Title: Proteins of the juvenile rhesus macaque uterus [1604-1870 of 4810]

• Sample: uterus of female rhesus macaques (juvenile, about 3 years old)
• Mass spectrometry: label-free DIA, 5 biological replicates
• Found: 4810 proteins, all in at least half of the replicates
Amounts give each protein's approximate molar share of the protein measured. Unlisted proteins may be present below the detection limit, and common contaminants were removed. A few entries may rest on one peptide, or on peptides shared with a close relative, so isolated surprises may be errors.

gene or accession,protein name,amount (ppm)
EGK_04259,Cytochrome c oxidase subunit,26
A0A1D5QJB5,,26
GTF2I,General transcription factor II-I,26
F6QAL8,,26
BAX,Apoptosis regulator BAX,26
AHSA1,Activator of 90 kDa heat shock protein ATPase homolog 1,26
A0A1I7Q478,,26
A0A1D5R519,,26
A0A1D5R4W6,,26
EGK_10595,ADF-H domain-containing protein,25
CNPY4,Canopy FGF signaling regulator 4,25
EGK_10807,SUMO-activating enzyme subunit 1,25
GAMT,Guanidinoacetate N-methyltransferase,25
A0A1D5R6F9,,25
A0A1D5QLA4,,25
LSM2,U6 snRNA-associated Sm-like protein LSm2,25
ATP5PF,"ATP synthase peripheral stalk subunit F6, mitochondrial",25
EGK_15399,DNA helicase MCM9,25
ACTL6A,Actin-like protein 6A,25
A0A1D5R5X7,,25
RPA2,Replication protein A 32 kDa subunit,25
A0A1D5QKT2,,25
LMNA,Prelamin-A/C,25
RTCA,RNA 3'-terminal phosphate cyclase,25
RBM39,RNA binding motif protein 39,25
F6XVV5,,25
PRPH,Vimentin,25
A0A1D5QCP1,,25
D2HGDH,"D-2-hydroxyglutarate dehydrogenase, mitochondrial",25
F6WB73,,25
F6XZQ0,,25
HSP90AA1,Heat shock protein HSP 90-alpha isoform 2,25
PSMC6,26S proteasome regulatory subunit 10B,25
ZC3H13,Carboxypeptidase B2,25
PTPN11,Tyrosine-protein phosphatase non-receptor type,25
EGK_16822,HIT domain-containing protein,25
EGK_20226,CD99 antigen,25
MRPL37,Large ribosomal subunit protein mL37,25
RARS1,"Arginine--tRNA ligase, cytoplasmic",25
PSMB5,Proteasome subunit beta,25
F6XY31,,25
GPX4,Glutathione peroxidase,25
A0A1D5Q3R0,,25
A0A1D5QQR2,,25
EGK_18623,Ig-like domain-containing protein,25
HEBP2,Heme-binding protein 2,25
FDPS,Farnesyl pyrophosphate synthase,25
RCL1,RNA 3'-terminal phosphate cyclase-like protein,25
A0A1D5Q5D5,,25
CPSF6,Cleavage and polyadenylation specificity factor subunit 6,25
F6Z6Q9,,25
A0A1D5R708,,25
EGK_01256,26S proteasome non-ATPase regulatory subunit 4,25
NDUFA10,"NADH dehydrogenase [ubiquinone] 1 alpha subcomplex subunit 10, mitochondrial",25
PLCD1,Phosphoinositide phospholipase C,25
PDCD10,Programmed cell death 10,25
C4BPA,C4b-binding protein alpha chain,25
IARS2,"Isoleucine--tRNA ligase, mitochondrial",25
A0A1D5QKE0,,25
HIBCH,3-hydroxyisobutyryl-CoA hydrolase,25
F6Z628,,24
NADK2,"NAD kinase 2, mitochondrial",24
SGCE,Epsilon-sarcoglycan,24
TARS1,threonine--tRNA ligase,24
HSPA12A,Heat shock 70 kDa protein 12A,24
SLC9A3R2,Na(+)/H(+) exchange regulatory cofactor NHE-RF2 isoform a,24
ALDH16A1,Aldehyde dehydrogenase family 16 member A1,24
SMS,Spermine synthase,24
EGK_16567,Microtubule-associated protein 1B,24
HYOU1,Hypoxia up-regulated protein 1,24
JAM3,Junctional adhesion molecule C,24
AP1B1,AP complex subunit beta,24
MGMT,Methylated-DNA--protein-cysteine methyltransferase,24
FLOT1,Flotillin,24
EGK_16508,"Actin, cytoplasmic 1",24
EGK_17531,Disintegrin and metalloproteinase domain-containing protein 10,24
ITGA9,Integrin alpha-9,24
CPS1,"Carbamoyl-phosphate synthase [ammonia], mitochondrial",24
NCKAP1,Nck-associated protein 1,24
RAP1A,small monomeric GTPase,24
MPRIP,Myosin phosphatase Rho-interacting protein,24
ZNF185,Zinc finger protein 185 with LIM domain,24
A0A1D5Q4G7,,24
EGK_12465,Periplakin,24
MLEC,Malectin,24
RBFOX2,RNA binding protein fox-1 homolog 2,24
TCERG1,Transcription elongation regulator 1,24
EGK_21094,Host cell factor 1,24
DHRS1,Dehydrogenase/reductase SDR family member 1,24
TWF2,Twinfilin actin binding protein 2,24
C14H11orf68,Basophilic leukemia-expressed protein Bles03,24
RAB8B,small monomeric GTPase,24
GON7,GON7 subunit of KEOPS complex,24
A0A1D5QBS2,,24
LOC700544,Coiled-coil domain-containing protein 162-like,24
THUMPD1,THUMP domain-containing protein 1,24
DTD1,D-aminoacyl-tRNA deacylase,24
RPL32,Ribosomal protein L32,24
NHP2,H/ACA ribonucleoprotein complex subunit 2,23
F6TVW3,,23
MCU,Calcium uniporter protein,23
CTPS2,CTP synthase,23
NFIC,Nuclear factor 1,23
A0A1D5RAQ9,,23
HSD17B4,Peroxisomal multifunctional enzyme type 2,23
PNN,Pinin,23
ASS1,Argininosuccinate synthase,23
TIPRL,TIP41-like protein,23
ACOT4,palmitoyl-CoA hydrolase,23
HMGA1,High mobility group protein HMG-I/HMG-Y,23
EGK_17428,"Creatine kinase U-type, mitochondrial",23
A0A1D5QTJ0,,23
F6WZG6,,23
PACSIN2,ADP ribosylation factor GTPase activating protein 3,23
EGK_17842,Protein unc-45 homolog A,23
ECM1,Extracellular matrix protein 1,23
VPS25,Vacuolar protein-sorting-associated protein 25,23
CBX3,Chromobox 3,23
C14orf101,Transmembrane protein 260,23
EGK_10000,Thyroid receptor-interacting protein 10,23
QNG1,Queuosine 5'-phosphate N-glycosylase/hydrolase,23
CFH-L,Complement factor H-like protein,23
OVGP1,Methylosome protein WDR77,23
A0A1D5R5M1,,23
NAGA,Alpha-galactosidase,23
F7BZB2,,23
SMAP1,Succinate dehydrogenase complex assembly factor 4,23
UQCRQ,Cytochrome b-c1 complex subunit 8,23
ADAR,Double-stranded RNA-specific adenosine deaminase,23
EIF2S2,Eukaryotic translation initiation factor 2 subunit 2,23
NES,Nestin,23
COPE,Coatomer subunit epsilon,23
A0A1D5Q945,,23
EGK_00555,ADP-ribosylhydrolase ARH3,23
A0A1D5QG28,,23
FARSB,Phenylalanine--tRNA ligase beta subunit,23
CSRP2,Cysteine and glycine-rich protein 2,23
SNRNP200,U5 small nuclear ribonucleoprotein 200 kDa helicase,23
EGK_03707,"UPF0160 protein MYG1, mitochondrial",23
ERI3,ERI1 exoribonuclease 3,23
GNPDA1,Glucosamine-6-phosphate isomerase,23
A0A1D5R2C0,,23
A0A1D5REJ0,,23
ELOC,Elongin-C,23
GSPT1,Eukaryotic peptide chain release factor GTP-binding subunit ERF3A isoform 1,23
DENR,Density-regulated protein,23
ACLY,ATP-citrate synthase,22
SEC22B,Vesicle-trafficking protein SEC22b,22
SERPINF2,Serpin family F member 2,22
DERA,Deoxyribose-phosphate aldolase,22
NRM,Nurim,22
ALDH3B1,Aldehyde dehydrogenase,22
A0A1D5Q1D2,,22
F7H802,,22
EGK_21210,SWI/SNF Subunit INI1 DNA binding domain-containing protein,22
UBL5,Ubiquitin-like protein 5,22
EGK_08523,"Medium-chain acyl-CoA ligase ACSF2, mitochondrial",22
TMX4,Thioredoxin related transmembrane protein 4,22
LIN7C,Protein lin-7 homolog,22
ATP6V0D1,V-type proton ATPase subunit,22
NARS2,Asparaginyl-tRNA synthetase,22
REEP5,Receptor expression-enhancing protein,22
COPS2,COP9 signalosome complex subunit 2,22
ACTR1A,Actin related protein 1A,22
A0A0H4LFP5,Immunglobulin light chain variable region,22
BTF3L4,Transcription factor BTF3,22
A0A1D5R3L5,,22
A0A1D5RJA3,,22
BAG3,BAG family molecular chaperone regulator 3,22
EGK_09507,AFG3-like protein 2,22
HGS,Hepatocyte growth factor-regulated tyrosine kinase substrate,22
IGF2,Insulin-like growth factor 2,22
GNG7,Guanine nucleotide-binding protein subunit gamma,22
CTBP1,C-terminal-binding protein 1,22
A0A1D5QD61,,22
RPA3,Replication protein A 14 kDa subunit,22
BTF3,Transcription factor BTF3,22
F7DPS3,,22
NDUFA5,NADH dehydrogenase [ubiquinone] 1 alpha subcomplex subunit 5,22
NFIB,Nuclear factor 1,22
A0A1D5RAI3,,22
A0A1D5RHL4,,22
ESR1,Estrogen receptor,22
SSH3,protein-serine/threonine phosphatase,22
BIN1,Bridging integrator 1,22
A0A1D5QTY4,,22
EIF3B,Eukaryotic translation initiation factor 3 subunit B,22
POLR2K,"DNA-directed RNA polymerases I, II, and III subunit RPABC4",22
EGK_14800,High mobility group protein HMG-I/HMG-Y,22
WIPF1,WAS/WASL interacting protein family member 1,22
GRHPR,Glyoxylate reductase/hydroxypyruvate reductase,22
F6TWV3,,22
ITIH5,Inter-alpha-trypsin inhibitor heavy chain H5 isoform 1,22
LOC100428939,Myosin-7,22
THTPA,Thiamine-triphosphatase,22
EGK_01687,40S ribosomal protein S25,22
EGK_12329,Tryptase alpha-1,22
ADSL,Adenylosuccinate lyase,22
COPB1,Coatomer subunit beta,21
IRF2BP2,Interferon regulatory factor 2-binding protein 2 isoform B,21
MYOM3,Myomesin-3,21
A0A1D5Q9F0,,21
PHYHD1,Phytanoyl-CoA dioxygenase domain-containing protein 1,21
SRRM2,Serine/arginine repetitive matrix 2,21
A0A1D5QWL9,,21
A0A1D5RBT1,Chromosome 15 open reading frame 48,21
A0A1D5Q3N7,,21
FARSA,Phenylalanine--tRNA ligase alpha subunit,21
H9YVE1,,21
A0A0H4LDP9,Immunglobulin light chain variable region,21
AGRN,Agrin,21
SAT2,Spermidine/spermine N1-acetyltransferase family member 2,21
DPY30,Protein dpy-30 homolog,21
COA6,Cytochrome c oxidase assembly factor 6 homolog,21
F7H5B5,,21
ANK3,Ankyrin 3,21
PDE6D,"Retinal rod rhodopsin-sensitive cGMP 3',5'-cyclic phosphodiesterase subunit delta",21
GARS1,Glycine--tRNA ligase,21
ARPIN,Arpin,21
NENF,Neudesin,21
GYG1,glycogenin glucosyltransferase,21
A0A1D5R7B2,,21
EGK_15245,Nesprin-1,21
UAP1,UDP-N-acetylhexosamine pyrophosphorylase,21
EGK_01830,Complement factor H,21
ITPA,Inosine triphosphate pyrophosphatase,21
SF3A3,Splicing factor 3A subunit 3,21
OSTF1,Osteoclast-stimulating factor 1,21
LSM14A,LSM14A mRNA processing body assembly factor,21
A0A1D5RB13,,21
LOC715687,Phosphoserine phosphatase,21
PAIP1,Polyadenylate-binding protein-interacting protein 1,21
FKBP7,peptidylprolyl isomerase,21
PIN1,Peptidyl-prolyl cis-trans isomerase,21
PTGR2,Prostaglandin reductase 2,21
F6SYK8,,21
HEXA,Beta-hexosaminidase,21
GLRX3,Glutaredoxin-3,21
FTO,Alpha-ketoglutarate-dependent dioxygenase FTO,21
PTK2,Focal adhesion kinase 1,21
SCRN2,Secernin-2,21
MESD,LRP chaperone MESD,21
EGK_21347,Ig-like domain-containing protein,21
F7GVF3,,21
SLC44A2,Choline transporter-like protein,21
PLXNB2,Plexin-B2,21
TPPP,Tubulin polymerization-promoting protein,21
ARL2,ADP-ribosylation factor-like protein 2,21
CSPG4,Chondroitin sulfate proteoglycan 4,21
A0A1D5Q9I3,,21
PECAM1,Platelet endothelial cell adhesion molecule,20
SLK,non-specific serine/threonine protein kinase,20
BCAT2,Branched-chain-amino-acid aminotransferase,20
PGR,Progesterone receptor,20
EEA1,Early endosome antigen 1,20
NDUFB4,NADH dehydrogenase [ubiquinone] 1 beta subcomplex subunit 4,20
EGK_18791,Onconeuronal antigen Ma2,20
CCDC6,Coiled-coil domain containing 6,20
FASN,Fatty acid synthase,20
CLTCL1,Clathrin heavy chain,20
VAPB,VAMP associated protein B and C,20
KIF5C,Kinesin-like protein,20
A0A1D5QW74,,20
H9H423,,20
FGF2,Fibroblast growth factor,20
CDV3,Protein CDV3 homolog isoform b,20
PPP1R8,Syntaxin-12,20